Title: C8A, Uncharacterized protein in Gallus gallus

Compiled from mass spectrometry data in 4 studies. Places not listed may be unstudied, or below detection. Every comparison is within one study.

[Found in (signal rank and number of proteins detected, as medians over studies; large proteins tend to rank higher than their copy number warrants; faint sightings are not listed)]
- egg yolk: no. 30 of 58 (1 study)
- blood plasma: no. 86 of 410 (2 studies, 83 to 89)

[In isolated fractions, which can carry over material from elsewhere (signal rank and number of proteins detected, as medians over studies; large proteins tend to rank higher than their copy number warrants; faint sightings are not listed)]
- egg yolk, extracellular vesicles: no. 58 of 490 (1 study)

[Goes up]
- blood plasma of broiler chickens | severe necrotic enteritis vs control | 2.3-fold (n=9)